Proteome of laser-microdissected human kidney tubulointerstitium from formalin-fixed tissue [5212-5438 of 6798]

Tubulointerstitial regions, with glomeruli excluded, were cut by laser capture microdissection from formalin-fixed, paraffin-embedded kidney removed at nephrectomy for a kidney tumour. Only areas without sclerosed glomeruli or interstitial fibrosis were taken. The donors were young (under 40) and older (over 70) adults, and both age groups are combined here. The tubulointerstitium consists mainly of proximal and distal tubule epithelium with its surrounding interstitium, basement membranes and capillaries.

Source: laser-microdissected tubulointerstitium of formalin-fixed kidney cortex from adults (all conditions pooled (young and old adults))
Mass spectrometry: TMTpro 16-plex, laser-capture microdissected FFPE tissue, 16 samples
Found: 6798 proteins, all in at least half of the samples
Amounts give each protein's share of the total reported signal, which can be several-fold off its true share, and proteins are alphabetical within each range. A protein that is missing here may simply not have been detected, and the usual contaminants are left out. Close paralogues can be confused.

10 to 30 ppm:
ADAMTSL5 (ADAMTS-like protein 5); ADGRG1 (Adhesion G-protein coupled receptor G1); AGFG2 (Arf-GAP domain and FG repeat-containing protein 2); AKAP10 (A-kinase anchor protein 10, mitochondrial); ALG12 (Dol-P-Man:Man(7)GlcNAc(2)-PP-Dol alpha-1,6-mannosyltransferase); ALG9 (Alpha-1,2-mannosyltransferase ALG9); ANAPC1 (Anaphase-promoting complex subunit 1); ANAPC5 (Anaphase-promoting complex subunit 5); AQP2 (Aquaporin-2); ARHGAP27 (Rho GTPase-activating protein 27); ARID1B (AT-rich interactive domain-containing protein 1B).
ATAD3B (ATPase family AAA domain-containing protein 3B); ATF7/ATF2 (Cyclic AMP-dependent transcription factor ATF-7); ATP6V1G3 (V-type proton ATPase subunit G 3); ATXN3 (Ataxin-3); BBS2 (BBSome complex member BBS2); BCL10 (B-cell lymphoma/leukemia 10); BMS1 (Ribosome biogenesis protein BMS1 homolog); BOK (Bcl-2-related ovarian killer protein); BRD3 (Bromodomain-containing protein 3); BUD31 (Protein BUD31 homolog); C11orf96 (Uncharacterized protein C11orf96).
C12orf57 (Protein C10); C1GALT1 (Glycoprotein-N-acetylgalactosamine 3-beta-galactosyltransferase 1); C1orf226 (Uncharacterized protein C1orf226); C2CD2L (Phospholipid transfer protein C2CD2L); C6orf136 (Uncharacterized protein C6orf136); CABLES1 (CDK5 and ABL1 enzyme substrate 1); CBFB (Core-binding factor subunit beta); CCDC86 (Coiled-coil domain-containing protein 86); CCL14 (C-C motif chemokine 14); CD276 (CD276 antigen); CDC42EP4 (Cdc42 effector protein 4).
CDC42EP5 (Cdc42 effector protein 5); CEBPZ (CCAAT/enhancer-binding protein zeta); CEP170B (Centrosomal protein of 170 kDa protein B); CGGBP1 (CGG triplet repeat-binding protein 1); CHD3 (Chromodomain-helicase-DNA-binding protein 3); CHIT1 (Chitotriosidase-1); CIAO1 (Probable cytosolic iron-sulfur protein assembly protein CIAO1); CIAO2B (Cytosolic iron-sulfur assembly component 2B); CLDN3 (Claudin-3); CLDN7 (Claudin-7); CLRN3 (Clarin-3).
CMC2 (COX assembly mitochondrial protein 2 homolog); CMIP (C-Maf-inducing protein); CNOT9 (CCR4-NOT transcription complex subunit 9); CRTC1 (CREB-regulated transcription coactivator 1); CWC27 (Spliceosome-associated protein CWC27 homolog); CXXC5 (CXXC-type zinc finger protein 5); CYB5B (Cytochrome b5 type B); CYP24A1 (1,25-dihydroxyvitamin D(3) 24-hydroxylase, mitochondrial); CYP4F11 (Cytochrome P450 4F11); DDX39A (ATP-dependent RNA helicase DDX39A); DDX47 (Probable ATP-dependent RNA helicase DDX47).
DGUOK (Deoxyguanosine kinase, mitochondrial); DNAJB12 (DnaJ homolog subfamily B member 12); DNAJC30 (DnaJ homolog subfamily C member 30, mitochondrial); DPAGT1 (UDP-N-acetylglucosamine--dolichyl-phosphate N-acetylglucosaminephosphotransferase); DPH2 (2-(3-amino-3-carboxypropyl)histidine synthase subunit 2); DPYSL4 (Dihydropyrimidinase-related protein 4); EBAG9 (Receptor-binding cancer antigen expressed on SiSo cells); EEF1A2 (Elongation factor 1-alpha 2); EGF (Pro-epidermal growth factor); ENGASE (Cytosolic endo-beta-N-acetylglucosaminidase); ENY2 (Transcription and mRNA export factor ENY2).
FADD (FAS-associated death domain protein); FAM13A (Protein FAM13A); FBXO17 (F-box only protein 17); FCN3 (Ficolin-3); FIG4 (Polyphosphoinositide phosphatase); FLT1 (Vascular endothelial growth factor receptor 1); FMC1 (Protein FMC1 homolog); FMNL3 (Formin-like protein 3); FRZB (Secreted frizzled-related protein 3); GALNT3 (Polypeptide N-acetylgalactosaminyltransferase 3); GCC1 (GRIP and coiled-coil domain-containing protein 1).
GDE1 (Glycerophosphodiester phosphodiesterase 1); GDPGP1 (GDP-D-glucose phosphorylase 1); GET1 (Guided entry of tail-anchored proteins factor 1); GJB1 (Gap junction beta-1 protein); GMPR (GMP reductase 1); GNA14 (Guanine nucleotide-binding protein subunit alpha-14); GNE (Bifunctional UDP-N-acetylglucosamine 2-epimerase/N-acetylmannosamine kinase); GPALPP1 (GPALPP motifs-containing protein 1); GTF2E1 (General transcription factor IIE subunit 1); HMCES (Abasic site processing protein HMCES); HNF1B (Hepatocyte nuclear factor 1-beta).
HPN (Serine protease hepsin); IDUA (Alpha-L-iduronidase); IFITM3/IFITM2/IFITM1 (Interferon-induced transmembrane protein 3); IFT56 (Intraflagellar transport protein 56); IGHV6-1 (Immunoglobulin heavy variable 6-1); IGKV2-24/IGKV2D-24 (Immunoglobulin kappa variable 2-24); IGLV3-19 (Immunoglobulin lambda variable 3-19); IL18 (Interleukin-18); ITGA2B (Integrin alpha-IIb); LAMTOR4 (Ragulator complex protein LAMTOR4); LGALS4 (Galectin-4).
LMF1 (Lipase maturation factor 1); LRMDA (Leucine-rich melanocyte differentiation-associated protein); LRRC32 (Transforming growth factor beta activator LRRC32); LRRC8D (Volume-regulated anion channel subunit LRRC8D); LSM5 (U6 snRNA-associated Sm-like protein LSm5); LYRM9 (LYR motif-containing protein 9); LYSMD2/LYSMD1 (LysM and putative peptidoglycan-binding domain-containing protein 2); MACROD2 (ADP-ribose glycohydrolase MACROD2); MAP2K7 (Dual specificity mitogen-activated protein kinase kinase 7); MAPDA (N6-Methyl-AMP deaminase); MAU2 (MAU2 chromatid cohesion factor homolog).
MCM3 (DNA replication licensing factor MCM3); MED24 (Mediator of RNA polymerase II transcription subunit 24); MICALL1 (MICAL-like protein 1); MICOS10 (MICOS complex subunit MIC10); MIF4GD (MIF4G domain-containing protein); MINDY1 (Ubiquitin carboxyl-terminal hydrolase MINDY-1); MRM1 (rRNA methyltransferase 1, mitochondrial); MRPL33 (Large ribosomal subunit protein bL33m); MRPS18C (Small ribosomal subunit protein bS18m); MTFR1 (Mitochondrial fission regulator 1); MTIF3 (Translation initiation factor IF-3, mitochondrial).
MTRF1 (Peptide chain release factor 1, mitochondrial); MUSTN1 (Musculoskeletal embryonic nuclear protein 1); MYO1G (Unconventional myosin-Ig); MZT1 (Mitotic-spindle organizing protein 1); NECTIN3 (Nectin-3); NEK1 (Serine/threonine-protein kinase Nek1); NGRN (Neugrin); NOP16 (Nucleolar protein 16); NOP9 (Nucleolar protein 9); NR2C2AP (Nuclear receptor 2C2-associated protein); P4HA2 (Prolyl 4-hydroxylase subunit alpha-2).
PAPOLA/PAPOLB (Poly(A) polymerase alpha); PCIF1 (mRNA (2'-O-methyladenosine-N(6)-)-methyltransferase); PCNT (Pericentrin); PLA2G15 (Lysosomal phospholipase A and acyltransferase); PLBD1 (Phospholipase B-like 1); PLXND1 (Plexin-D1); POLB (DNA polymerase beta); POLG2 (DNA polymerase subunit gamma-2); POLRMT (DNA-directed RNA polymerase, mitochondrial); PPAN (Suppressor of SWI4 1 homolog); PPCDC (Phosphopantothenoylcysteine decarboxylase).
PPP1R11 (E3 ubiquitin-protein ligase PPP1R11); PPP1R16A (Protein phosphatase 1 regulatory subunit 16A); PPP1R18 (Phostensin); PPP3R1 (Calcineurin subunit B type 1); PPP4R1 (Serine/threonine-protein phosphatase 4 regulatory subunit 1); PRPF38A (Pre-mRNA-splicing factor 38A); PRR15 (Proline-rich protein 15); PRRC2B (Protein PRRC2B); PTCD1 (Pentatricopeptide repeat-containing protein 1, mitochondrial); PTPN12 (Tyrosine-protein phosphatase non-receptor type 12); RAB11FIP2 (Rab11 family-interacting protein 2).
RAB3IP (Rab-3A-interacting protein); RAB43 (Ras-related protein Rab-43); RAPGEF3 (Rap guanine nucleotide exchange factor 3); RCSD1 (CapZ-interacting protein); RECK (Reversion-inducing cysteine-rich protein with Kazal motifs); RFX1 (MHC class II regulatory factor RFX1); RGL3 (Ral guanine nucleotide dissociation stimulator-like 3); RIOX1 (Ribosomal oxygenase 1); RNASEH2A (Ribonuclease H2 subunit A); RPS6KB1 (Ribosomal protein S6 kinase beta-1); RRAD (GTP-binding protein RAD).
RRP9 (U3 small nucleolar RNA-interacting protein 2); RSRC1 (Serine/Arginine-related protein 53); RTL8C/RTL8A (Retrotransposon Gag-like protein 8C); SCAF11 (Protein SCAF11); SDE2 (Splicing regulator SDE2); SDHAF2 (Succinate dehydrogenase assembly factor 2, mitochondrial); SELENOS (Selenoprotein S); SEMA3B (Semaphorin-3B); SGK3 (Serine/threonine-protein kinase Sgk3); SH2D4A (SH2 domain-containing protein 4A); SLC16A1 (Monocarboxylate transporter 1).
SLC22A7 (Solute carrier family 22 member 7); SLC25A29 (Mitochondrial basic amino acids transporter); SLC39A11 (Zinc transporter ZIP11); SLC39A7 (Zinc transporter SLC39A7); SLC44A4 (Choline transporter-like protein 4); SMC5 (Structural maintenance of chromosomes protein 5); SNRNP27 (U4/U6.U5 small nuclear ribonucleoprotein 27 kDa protein); SOS1 (Son of sevenless homolog 1); SP1 (Transcription factor Sp1); SPAST (Spastin); SPECC1 (Cytospin-B).
SRA1 (Steroid receptor RNA activator 1); SSNA1 (Microtubule nucleation factor SSNA1); STARD7 (StAR-related lipid transfer protein 7, mitochondrial); STEAP3 (Metalloreductase STEAP3); STXBP4 (Syntaxin-binding protein 4); SUMO2 (Small ubiquitin-related modifier 2); SYNE3 (Nesprin-3); SZT2 (KICSTOR complex protein SZT2); TAF7 (Transcription initiation factor TFIID subunit 7); TANC1 (Protein TANC1); TAPBPL (Tapasin-related protein).
TAPT1 (Transmembrane anterior posterior transformation protein 1 homolog); TBCC (Tubulin-specific chaperone C); TCP11L1 (T-complex protein 11-like protein 1); TIMM23 (Mitochondrial import inner membrane translocase subunit Tim23); TMA16 (Translation machinery-associated protein 16); TMCO1 (Calcium load-activated calcium channel); TMEM9B (Transmembrane protein 9B); TOR1B (Torsin-1B); TRIO (Triple functional domain protein); TRUB2 (Pseudouridylate synthase TRUB2, mitochondrial); TTC4 (Tetratricopeptide repeat protein 4).
TUBB3 (Tubulin beta-3 chain); TXLNG (Gamma-taxilin); TYK2 (Non-receptor tyrosine-protein kinase TYK2); UAP1 (UDP-N-acetylhexosamine pyrophosphorylase); UBE2A (Ubiquitin-conjugating enzyme E2 A); UBL5 (Ubiquitin-like protein 5); UCK1 (Uridine-cytidine kinase 1); UNK (RING finger protein unkempt homolog); URI1 (Unconventional prefoldin RPB5 interactor 1); UXT (Protein UXT); VRK1 (Serine/threonine-protein kinase VRK1).
WDR12 (Ribosome biogenesis protein WDR12); WIPF1 (WAS/WASL-interacting protein family member 1); WTAP (Pre-mRNA-splicing regulator WTAP); XIAP (E3 ubiquitin-protein ligase XIAP); ZBTB8OS (Protein archease); ZFYVE21 (Zinc finger FYVE domain-containing protein 21); ZNF618 (Zinc finger protein 618).